# Proteins in serum-free conditioned medium of human glioblastoma cells (rows 1–235 of 2353)

Patient-derived human glioblastoma cells were washed free of serum and kept for 24 hours in medium without supplements. The medium was then collected, cleared of debris, filtered and concentrated. The cells had been left untreated, given temozolomide (a DNA-alkylating chemotherapy), bortezomib (a proteasome inhibitor), or both, or had ATG5 knocked out, which removes a protein needed to build autophagosomes; all conditions are pooled here. Earlier reports proposed that bortezomib induces autophagy, but in this study it blocked autophagic flux by preventing autophagosomes from fusing with lysosomes.

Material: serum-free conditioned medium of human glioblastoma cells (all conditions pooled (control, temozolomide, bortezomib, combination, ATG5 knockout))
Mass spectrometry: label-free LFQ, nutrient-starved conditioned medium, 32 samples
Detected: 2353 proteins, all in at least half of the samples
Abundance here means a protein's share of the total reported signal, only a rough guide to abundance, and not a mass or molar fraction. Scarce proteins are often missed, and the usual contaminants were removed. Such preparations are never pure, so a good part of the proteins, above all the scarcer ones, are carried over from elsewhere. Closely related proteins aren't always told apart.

1. COL6A1, Collagen alpha-1(VI) chain [P12109] | 3.1%, known location: secreted and extracellular space
2. FLNA, Filamin-A [P21333] | 2.9%, known location: cytoplasm and cell cortex
3. SPARC, SPARC [P09486] | 2.4%, known location: secreted and extracellular space
4. ACTG1, Actin, cytoplasmic 2 [P63261] | 2.3%, known location: cytoplasm and cytoskeleton
5. VIM, Vimentin [P08670] | 2.1%, known location: cytoplasm and cytoskeleton
6. ACTN4, Alpha-actinin-4 [O43707] | 2.1%, known location: nucleus and cytoplasm
7. HSPA1B/HSPA1A, Heat shock 70 kDa protein 1B [P0DMV9] | 2%, known location: cytoplasm and cytoskeleton
8. FN1, Fibronectin [P02751] | 2%, known location: secreted and extracellular space
9. THBS1, Thrombospondin-1 [P07996] | 1.8%, known location: secreted and cell surface
10. POSTN, Periostin [Q15063] | 1.4%, known location: Golgi and secreted
11. ENO1, Alpha-enolase [P06733] | 1.4%, known location: cytoplasm and cell membrane
12. FLNB, Filamin-B [O75369] | 1.3%, known location: cytoplasm and cell cortex
13. MYH9, Myosin-9 [P35579] | 1.2%, known location: cytoplasm and cytoskeleton
14. YWHAZ, 14-3-3 protein zeta/delta [P63104] | 1.1%, known location: cytoplasm and melanosome
15. FBN1, Fibrillin-1 [P35555] | 0.99%, known location: secreted and extracellular space
16. FSTL1, Follistatin-related protein 1 [Q12841] | 0.96%, known location: secreted
17. HSP90AB1, Heat shock protein HSP 90-beta [P08238] | 0.95%, known location: cytoplasm and melanosome
18. TPM4, Tropomyosin alpha-4 chain [P67936] | 0.94%, known location: cytoplasm and cytoskeleton
19. PKM, Pyruvate kinase PKM [P14618] | 0.91%, known location: cytoplasm and nucleus
20. TPI1, Triosephosphate isomerase [P60174] | 0.91%, known location: cytoplasm
21. PFN1, Profilin-1 [P07737] | 0.9%, known location: cytoplasm and cytoskeleton
22. TKT, Transketolase [P29401] | 0.89%
23. ALDOA, Fructose-bisphosphate aldolase A [P04075] | 0.86%, known location: cytoplasm and myofibril
24. LDHA, L-lactate dehydrogenase A chain [P00338] | 0.83%, known location: cytoplasm
25. PPIA, Peptidyl-prolyl cis-trans isomerase A [P62937] | 0.82%, known location: cytoplasm and secreted
26. EEF2, Elongation factor 2 [P13639] | 0.75%, known location: cytoplasm and nucleus
27. MSN, Moesin [P26038] | 0.73%, known location: cell membrane and cytoplasm
28. GAPDH, Glyceraldehyde-3-phosphate dehydrogenase [P04406] | 0.71%, known location: cytoplasm and cytosol
29. ACTN1, Alpha-actinin-1 [P12814] | 0.7%, known location: cytoplasm and cytoskeleton
30. MMP2, 72 kDa type IV collagenase [P08253] | 0.66%, known location: secreted and extracellular space
31. B2M, Beta-2-microglobulin [P61769] | 0.66%, known location: secreted and cell surface
32. HSPA8, Heat shock cognate 71 kDa protein [P11142] | 0.65%, known location: cytoplasm and melanosome
33. LGALS1, Galectin-1 [P09382] | 0.63%, known location: secreted and extracellular space
34. VCL, Vinculin [P18206] | 0.58%, known location: cell membrane and cell junction
35. CFL1, Cofilin-1 [P23528] | 0.58%, known location: nucleus and cytoplasm
36. COL1A1, Collagen alpha-1(I) chain [P02452] | 0.55%, known location: secreted and extracellular space
37. TIMP1, Metalloproteinase inhibitor 1 [P01033] | 0.54%, known location: secreted
38. GDI2, Rab GDP dissociation inhibitor beta [P50395] | 0.54%, known location: cytoplasm and membrane
39. SOD1, Superoxide dismutase [Cu-Zn] [P00441] | 0.49%, known location: cytoplasm and nucleus
40. PLEC, Plectin [Q15149] | 0.48%, known location: cytoplasm and cytoskeleton
41. CALU, Calumenin [O43852] | 0.48%, known location: endoplasmic reticulum and Golgi
42. LMNA, Prelamin-A/C [P02545] | 0.47%, known location: nucleus and nucleoplasm
43. LGALS3BP, Galectin-3-binding protein [Q08380] | 0.46%, known location: secreted and extracellular space
44. EEF1A1/EEF1A1P5, Elongation factor 1-alpha 1 [P68104] | 0.43%, known location: cytoplasm and nucleus
45. STC2, Stanniocalcin-2 [O76061] | 0.42%, known location: secreted
46. NUCB1, Nucleobindin-1 [Q02818] | 0.4%, known location: Golgi and cytoplasm
47. HSP90AA1, Heat shock protein HSP 90-alpha [P07900] | 0.39%, known location: nucleus and cytoplasm
48. VCP, Transitional endoplasmic reticulum ATPase [P55072] | 0.39%, known location: cytoplasm and cytosol
49. YWHAE, 14-3-3 protein epsilon [P62258] | 0.39%, known location: nucleus and cytoplasm
50. TLN1, Talin-1 [Q9Y490] | 0.37%, known location: cell projection and ruffle membrane
51. HSPA5, Endoplasmic reticulum chaperone BiP [P11021] | 0.37%, known location: endoplasmic reticulum and melanosome
52. DKK3, Dickkopf-related protein 3 [Q9UBP4] | 0.36%, known location: secreted
53. TXN, Thioredoxin [P10599] | 0.36%, known location: nucleus and cytoplasm
54. IGFBP7, Insulin-like growth factor-binding protein 7 [Q16270] | 0.36%, known location: secreted
55. PGK1, Phosphoglycerate kinase 1 [P00558] | 0.36%, known location: cytoplasm and cytosol
56. HNRNPA2B1, Heterogeneous nuclear ribonucleoproteins A2/B1 [P22626] | 0.35%, known location: nucleus and nucleoplasm
57. PLS3, Plastin-3 [P13797] | 0.34%, known location: cytoplasm
58. VCAN, Versican core protein [P13611] | 0.33%, known location: secreted and extracellular space
59. PRDX1, Peroxiredoxin-1 [Q06830] | 0.33%, known location: cytoplasm and melanosome
60. TUBA1B, Tubulin alpha-1B chain [P68363] | 0.33%, known location: cytoplasm and cytoskeleton
61. AGRN, Agrin [O00468] | 0.32%, known location: secreted and extracellular space
62. PGAM1, Phosphoglycerate mutase 1 [P18669] | 0.32%
63. YWHAB, 14-3-3 protein beta/alpha [P31946] | 0.32%, known location: cytoplasm and melanosome
64. NME2, Nucleoside diphosphate kinase B [P22392] | 0.32%, known location: cytoplasm and cell projection
65. GPI, Glucose-6-phosphate isomerase [P06744] | 0.32%, known location: cytoplasm and secreted
66. LDHB, L-lactate dehydrogenase B chain [P07195] | 0.32%, known location: cytoplasm and mitochondrion
67. FBLN1, Fibulin-1 [P23142] | 0.31%, known location: secreted and extracellular space
68. TAGLN, Transgelin [Q01995] | 0.3%, known location: cytoplasm
69. PPIB, Peptidyl-prolyl cis-trans isomerase B [P23284] | 0.28%, known location: virion and endoplasmic reticulum
70. CST3, Cystatin-C [P01034] | 0.27%, known location: secreted
71. LAMB1, Laminin subunit beta-1 [P07942] | 0.27%, known location: secreted and extracellular space
72. C1R, Complement C1r subcomponent [P00736] | 0.26%, known location: secreted and cell surface
73. TUBB4B, Tubulin beta-4B chain [P68371] | 0.26%, known location: cytoplasm and cytoskeleton
74. COL6A2, Collagen alpha-2(VI) chain [P12110] | 0.26%, known location: secreted and extracellular space
75. LAMC1, Laminin subunit gamma-1 [P11047] | 0.26%, known location: secreted and extracellular space
76. MYL6, Myosin light polypeptide 6 [P60660] | 0.25%
77. TIMP2, Metalloproteinase inhibitor 2 [P16035] | 0.25%, known location: secreted
78. AKR1B1, Aldo-keto reductase family 1 member B1 [P15121] | 0.25%, known location: cytoplasm
79. CALR, Calreticulin [P27797] | 0.25%, known location: endoplasmic reticulum and cytoplasm
80. COL5A1, Collagen alpha-1(V) chain [P20908] | 0.25%, known location: secreted and extracellular space
81. FSCN1, Fascin [Q16658] | 0.24%, known location: cytoplasm and cytosol
82. PSAP, Prosaposin [P07602] | 0.24%, known location: lysosome and secreted
83. CLTC, Clathrin heavy chain 1 [Q00610] | 0.23%, known location: cytoplasmic vesicle membrane and membrane
84. CD44, CD44 antigen [P16070] | 0.22%, known location: cell membrane and cell projection
85. IPO5, Importin-5 [O00410] | 0.22%, known location: cytoplasm and nucleus
86. ACTC1/ACTA1, Actin, alpha cardiac muscle 1 [P68032] | 0.21%, known location: cytoplasm and cytoskeleton
87. QSOX1, Sulfhydryl oxidase 1 [O00391] | 0.21%, known location: Golgi and secreted
88. PDIA3, Protein disulfide-isomerase A3 [P30101] | 0.21%, known location: endoplasmic reticulum and melanosome
89. ARHGDIA, Rho GDP-dissociation inhibitor 1 [P52565] | 0.2%, known location: cytoplasm
90. CSPG4, Chondroitin sulfate proteoglycan 4 [Q6UVK1] | 0.2%, known location: cell membrane and apical cell membrane
91. TNC, Tenascin [P24821] | 0.2%, known location: secreted and extracellular space
92. WDR1, WD repeat-containing protein 1 [O75083] | 0.19%, known location: cytoplasm and cytoskeleton
93. HNRNPA1/HNRNPA1L2, Heterogeneous nuclear ribonucleoprotein A1 [P09651] | 0.19%, known location: nucleus and cytoplasm
94. LAMA5, Laminin subunit alpha-5 [O15230] | 0.19%, known location: secreted and extracellular space
95. PRDX6, Peroxiredoxin-6 [P30041] | 0.18%, known location: cytoplasm and lysosome
96. TAGLN2, Transgelin-2 [P37802] | 0.18%
97. ECM1, Extracellular matrix protein 1 [Q16610] | 0.18%, known location: secreted and extracellular space
98. HSPH1, Heat shock protein 105 kDa [Q92598] | 0.18%, known location: cytoplasm
99. PEBP1, Phosphatidylethanolamine-binding protein 1 [P30086] | 0.18%, known location: cytoplasm
100. HSPA4, Heat shock 70 kDa protein 4 [P34932] | 0.18%, known location: cytoplasm
101. TPM3, Tropomyosin alpha-3 chain [P06753] | 0.18%, known location: cytoplasm and cytoskeleton
102. IQGAP1, Ras GTPase-activating-like protein IQGAP1 [P46940] | 0.18%, known location: cell membrane and nucleus
103. LAMA4, Laminin subunit alpha-4 [Q16363] | 0.17%, known location: secreted and extracellular space
104. SERPINE1, Plasminogen activator inhibitor 1 [P05121] | 0.17%, known location: secreted
105. MYL12B, Myosin regulatory light chain 12B [O14950] | 0.17%
106. APP, Amyloid-beta precursor protein [P05067] | 0.17%, known location: cell membrane and membrane
107. UCHL1, Ubiquitin carboxyl-terminal hydrolase isozyme L1 [P09936] | 0.17%, known location: cytoplasm and endoplasmic reticulum
108. CPA4, Carboxypeptidase A4 [Q9UI42] | 0.17%, known location: secreted
109. TXNRD1, Thioredoxin reductase 1, cytoplasmic [Q16881] | 0.17%, known location: cytoplasm and nucleus
110. P4HB, Protein disulfide-isomerase [P07237] | 0.17%, known location: endoplasmic reticulum and melanosome
111. SPTAN1, Spectrin alpha chain, non-erythrocytic 1 [Q13813] | 0.17%, known location: cytoplasm and cytoskeleton
112. FASN, Fatty acid synthase [P49327] | 0.17%, known location: cytoplasm and melanosome
113. COTL1, Coactosin-like protein [Q14019] | 0.17%, known location: cytoplasm and cytoskeleton
114. COL12A1, Collagen alpha-1(XII) chain [Q99715] | 0.17%, known location: secreted and extracellular space
115. HSPB1, Heat shock protein beta-1 [P04792] | 0.16%, known location: cytoplasm and nucleus
116. TMSB4X, Thymosin beta-4 [P62328] | 0.16%, known location: cytoplasm and cytoskeleton
117. CLIC1, Chloride intracellular channel protein 1 [O00299] | 0.15%, known location: nucleus and cytoplasm
118. C1S, Complement C1s subcomponent [P09871] | 0.15%, known location: secreted and cell surface
119. CCN1, CCN family member 1 [O00622] | 0.15%, known location: secreted
120. UBA1, Ubiquitin-like modifier-activating enzyme 1 [P22314] | 0.15%, known location: cytoplasm and mitochondrion
121. CALD1, Caldesmon [Q05682] | 0.15%, known location: cytoplasm and cytoskeleton
122. YWHAG, 14-3-3 protein gamma [P61981] | 0.14%, known location: cytoplasm and cytosol
123. EEF1G, Elongation factor 1-gamma [P26641] | 0.14%
124. PRKCSH, Glucosidase 2 subunit beta [P14314] | 0.14%, known location: endoplasmic reticulum
125. NCL, Nucleolin [P19338] | 0.14%, known location: nucleus and nucleolus
126. C3, Complement C3 [P01024] | 0.14%, known location: secreted and cell surface
127. AHNAK, Neuroblast differentiation-associated protein AHNAK [Q09666] | 0.13%, known location: nucleus
128. CLSTN1, Calsyntenin-1 [O94985] | 0.13%, known location: postsynaptic cell membrane and endoplasmic reticulum
129. CD109, CD109 antigen [Q6YHK3] | 0.13%, known location: cell membrane
130. STMN1, Stathmin [P16949] | 0.13%, known location: cytoplasm and cytoskeleton
131. STIP1, Stress-induced-phosphoprotein 1 [P31948] | 0.13%, known location: cytoplasm and nucleus
132. RNH1, Ribonuclease inhibitor [P13489] | 0.13%, known location: cytoplasm and nucleus
133. EIF5A/EIF5AL1, Eukaryotic translation initiation factor 5A-1 [P63241] | 0.13%, known location: cytoplasm and nucleus
134. MDH2, Malate dehydrogenase, mitochondrial [P40926] | 0.13%, known location: mitochondrion
135. GOT2, Aspartate aminotransferase, mitochondrial [P00505] | 0.13%, known location: mitochondrion and cell membrane
136. YWHAQ, 14-3-3 protein theta [P27348] | 0.13%, known location: cytoplasm
137. MAP1B, Microtubule-associated protein 1B [P46821] | 0.12%, known location: cytoplasm and cytoskeleton
138. TPT1, Translationally-controlled tumor protein [P13693] | 0.12%, known location: cytoplasm
139. ACTR3, Actin-related protein 3 [P61158] | 0.12%, known location: cytoplasm and cytoskeleton
140. PRDX2, Peroxiredoxin-2 [P32119] | 0.12%, known location: cytoplasm
141. CAP1, Adenylyl cyclase-associated protein 1 [Q01518] | 0.12%, known location: cell membrane
142. KPNB1, Importin subunit beta-1 [Q14974] | 0.12%, known location: cytoplasm and nucleus
143. CTSD, Cathepsin D [P07339] | 0.12%, known location: lysosome and melanosome
144. PYGB, Glycogen phosphorylase, brain form [P11216] | 0.12%
145. ANXA2/ANXA2P2, Annexin A2 [P07355] | 0.12%, known location: secreted and extracellular space
146. SDF4, 45 kDa calcium-binding protein [Q9BRK5] | 0.12%, known location: Golgi and cytoplasm
147. CALM3/CALM2/CALM1, Calmodulin-3 [P0DP25] | 0.12%, known location: cytoplasm and cytoskeleton
148. LMAN2, Vesicular integral-membrane protein VIP36 [Q12907] | 0.12%, known location: endoplasmic reticulum and Golgi
149. NAMPT, Nicotinamide phosphoribosyltransferase [P43490] | 0.12%, known location: nucleus and cytoplasm
150. GSTP1, Glutathione S-transferase P [P09211] | 0.11%, known location: cytoplasm and mitochondrion
151. HSPD1, 60 kDa heat shock protein, mitochondrial [P10809] | 0.11%, known location: mitochondrion
152. MAPRE1, Microtubule-associated protein RP/EB family member 1 [Q15691] | 0.11%, known location: cytoplasm and cytoskeleton
153. CLIC4, Chloride intracellular channel protein 4 [Q9Y696] | 0.11%, known location: cytoplasm and cytoskeleton
154. TPM1, Tropomyosin alpha-1 chain [P09493] | 0.11%, known location: cytoplasm and cytoskeleton
155. MAP4, Microtubule-associated protein 4 [P27816] | 0.11%, known location: cytoplasm and cytoskeleton
156. HLA-A, HLA class I histocompatibility antigen, A alpha chain [P04439] | 0.11%, known location: cell membrane and endoplasmic reticulum
157. AKAP12, A-kinase anchor protein 12 [Q02952] | 0.11%, known location: cytoplasm and cell cortex
158. RPS27A/UBA52/UBB/…, Ubiquitin-ribosomal protein eS31 fusion protein [P62979] | 0.1%, known location: cytoplasm and nucleus
159. HMGB1/HMGB1P1, High mobility group protein B1 [P09429] | 0.1%, known location: nucleus and chromosome
160. HNRNPK, Heterogeneous nuclear ribonucleoprotein K [P61978] | 0.1%, known location: cytoplasm and nucleus
161. CORO1C, Coronin-1C [Q9ULV4] | 0.1%, known location: cell membrane and cell projection
162. GGH, Gamma-glutamyl hydrolase [Q92820] | 0.1%, known location: secreted and extracellular space
163. G6PD, Glucose-6-phosphate 1-dehydrogenase [P11413] | 0.1%, known location: cytoplasm and cytosol
164. EIF6, Eukaryotic translation initiation factor 6 [P56537] | 0.1%, known location: cytoplasm and nucleus
165. ILF3, Interleukin enhancer-binding factor 3 [Q12906] | 0.1%, known location: nucleus and nucleolus
166. SPTBN1, Spectrin beta chain, non-erythrocytic 1 [Q01082] | 0.1%, known location: cytoplasm and cytoskeleton
167. EZR, Ezrin [P15311] | 0.099%, known location: apical cell membrane and cell projection
168. DAG1, Dystroglycan 1 [Q14118] | 0.098%, known location: secreted and extracellular space
169. GRN, Progranulin [P28799] | 0.097%, known location: secreted and lysosome
170. ACLY, ATP-citrate synthase [P53396] | 0.097%, known location: cytoplasm and cytosol
171. PEPD, Xaa-Pro dipeptidase [P12955] | 0.096%
172. SH3BGRL3, SH3 domain-binding glutamic acid-rich-like protein 3 [Q9H299] | 0.095%, known location: cytoplasm and cytosol
173. KARS1, Lysine--tRNA ligase [Q15046] | 0.093%, known location: cytoplasm and cytosol
174. CLU, Clusterin [P10909] | 0.093%, known location: secreted and cytoplasm
175. SERPINH1, Serpin H1 [P50454] | 0.092%, known location: endoplasmic reticulum
176. CCT2, T-complex protein 1 subunit beta [P78371] | 0.092%, known location: cytoplasm
177. CCT5, T-complex protein 1 subunit epsilon [P48643] | 0.092%, known location: cytoplasm and cytoskeleton
178. PGD, 6-phosphogluconate dehydrogenase, decarboxylating [P52209] | 0.089%, known location: cytoplasm
179. CBR1, Carbonyl reductase [NADPH] 1 [P16152] | 0.087%, known location: cytoplasm
180. AHCY, Adenosylhomocysteinase [P23526] | 0.086%, known location: cytoplasm and melanosome
181. SOD2, Superoxide dismutase [Mn], mitochondrial [P04179] | 0.086%, known location: mitochondrion
182. SET/SETSIP, Protein SET [Q01105] | 0.085%, known location: cytoplasm and cytosol
183. TCP1, T-complex protein 1 subunit alpha [P17987] | 0.083%, known location: cytoplasm and cytosol
184. TXNDC5, Thioredoxin domain-containing protein 5 [Q8NBS9] | 0.083%, known location: endoplasmic reticulum
185. ACAT2, Acetyl-CoA acetyltransferase, cytosolic [Q9BWD1] | 0.082%, known location: cytoplasm and cytosol
186. GLO1, Lactoylglutathione lyase [Q04760] | 0.081%
187. CCT3, T-complex protein 1 subunit gamma [P49368] | 0.081%, known location: cytoplasm
188. DDB1, DNA damage-binding protein 1 [Q16531] | 0.081%, known location: cytoplasm and nucleus
189. GDI1, Rab GDP dissociation inhibitor alpha [P31150] | 0.081%, known location: cytoplasm and Golgi
190. PARK7, Parkinson disease protein 7 [Q99497] | 0.08%, known location: cell membrane and cytoplasm
191. COL5A2, Collagen alpha-2(V) chain [P05997] | 0.08%, known location: secreted and extracellular space
192. CCT8, T-complex protein 1 subunit theta [P50990] | 0.08%, known location: cytoplasm and cytoskeleton
193. PCMT1, Protein-L-isoaspartate(D-aspartate) O-methyltransferase [P22061] | 0.079%, known location: cytoplasm and cytosol
194. PSMA1, Proteasome subunit alpha type-1 [P25786] | 0.079%, known location: cytoplasm and nucleus
195. GPC1, Glypican-1 [P35052] | 0.079%, known location: cell membrane and endosome
196. HSP90B1, Endoplasmin [P14625] | 0.079%, known location: endoplasmic reticulum and sarcoplasmic reticulum lumen
197. PSAT1, Phosphoserine aminotransferase [Q9Y617] | 0.079%
198. AHSA1, Activator of 90 kDa heat shock protein ATPase homolog 1 [O95433] | 0.078%, known location: cytoplasm and cytosol
199. EEF1D, Elongation factor 1-delta [P29692] | 0.078%, known location: nucleus
200. EIF4A1, Eukaryotic initiation factor 4A-I [P60842] | 0.077%, known location: cytoplasm and perinuclear region
201. COL1A2, Collagen alpha-2(I) chain [P08123] | 0.077%, known location: secreted and extracellular space
202. NUTF2, Nuclear transport factor 2 [P61970] | 0.077%, known location: cytoplasm and cytosol
203. UBE2L3/UBE2L5, Ubiquitin-conjugating enzyme E2 L3 [P68036] | 0.076%, known location: nucleus and cytoplasm
204. TARS1, Threonine--tRNA ligase 1, cytoplasmic [P26639] | 0.076%, known location: cytoplasm
205. CSE1L, Exportin-2 [P55060] | 0.076%, known location: cytoplasm and nucleus
206. TPM2, Tropomyosin beta chain [P07951] | 0.076%, known location: cytoplasm and cytoskeleton
207. PSMD2, 26S proteasome non-ATPase regulatory subunit 2 [Q13200] | 0.075%
208. UBE2I, SUMO-conjugating enzyme UBC9 [P63279] | 0.075%, known location: nucleus and cytoplasm
209. HSPE1, 10 kDa heat shock protein, mitochondrial [P61604] | 0.075%, known location: mitochondrion
210. MDH1, Malate dehydrogenase, cytoplasmic [P40925] | 0.075%, known location: cytoplasm and cytosol
211. ALCAM, CD166 antigen [Q13740] | 0.074%, known location: cell membrane and cell projection
212. ILF2, Interleukin enhancer-binding factor 2 [Q12905] | 0.074%, known location: nucleus and nucleolus
213. DPYSL3, Dihydropyrimidinase-related protein 3 [Q14195] | 0.074%, known location: cytoplasm and cell projection
214. EEF1B2, Elongation factor 1-beta [P24534] | 0.072%
215. TALDO1, Transaldolase [P37837] | 0.072%, known location: nucleus and cytoplasm
216. GSS, Glutathione synthetase [P48637] | 0.072%
217. NPM1, Nucleophosmin [P06748] | 0.071%, known location: nucleus and nucleolus
218. PTBP1, Polypyrimidine tract-binding protein 1 [P26599] | 0.07%, known location: nucleus
219. PSMB1, Proteasome subunit beta type-1 [P20618] | 0.07%, known location: cytoplasm and nucleus
220. NUDC, Nuclear migration protein nudC [Q9Y266] | 0.069%, known location: cytoplasm and cytoskeleton
221. PSMA7, Proteasome subunit alpha type-7 [O14818] | 0.069%, known location: cytoplasm and nucleus
222. RRBP1, Ribosome-binding protein 1 [Q9P2E9] | 0.067%, known location: endoplasmic reticulum
223. CYCS, Cytochrome c [P99999] | 0.067%, known location: mitochondrion
224. ANXA1, Annexin A1 [P04083] | 0.066%, known location: nucleus and cytoplasm
225. LUM, Lumican [P51884] | 0.066%, known location: secreted and extracellular space
226. MAT2A, S-adenosylmethionine synthase isoform type-2 [P31153] | 0.066%
227. APEX1, DNA repair nuclease/redox regulator APEX1 [P27695] | 0.066%, known location: nucleus and nucleolus
228. LOXL2, Lysyl oxidase homolog 2 [Q9Y4K0] | 0.065%, known location: secreted and extracellular space
229. RBBP7, Histone-binding protein RBBP7 [Q16576] | 0.065%, known location: nucleus
230. FBN2, Fibrillin-2 [P35556] | 0.065%, known location: secreted and extracellular space
231. HNRNPD, Heterogeneous nuclear ribonucleoprotein D0 [Q14103] | 0.064%, known location: nucleus and cytoplasm
232. CKB, Creatine kinase B-type [P12277] | 0.064%, known location: cytoplasm and cytosol
233. ACIN1, Apoptotic chromatin condensation inducer in the nucleus [Q9UKV3] | 0.064%, known location: nucleus and nucleoplasm
234. NPC2, NPC intracellular cholesterol transporter 2 [P61916] | 0.064%, known location: secreted and endoplasmic reticulum
235. PSMA4, Proteasome subunit alpha type-4 [P25789] | 0.064%, known location: cytoplasm and nucleus

Extracellular matrix and matricellular proteins lead the list, including collagen VI, fibronectin, thrombospondin-1, periostin, fibrillin-1 and SPARC, together with secreted factors such as MMP2, TIMP1 and stanniocalcin-2. Abundant cytoplasmic proteins also rank high: actin, filamins, glycolytic enzymes and heat shock chaperones. These probably come from dying cells or released vesicles as well as from true secretion, so a high rank here does not mean a protein is actively secreted. Values are each protein's share of the summed intensity, not absolute amounts. The replicates come from two independent experiments on cells derived from a single patient, so they do not reflect variation between patients.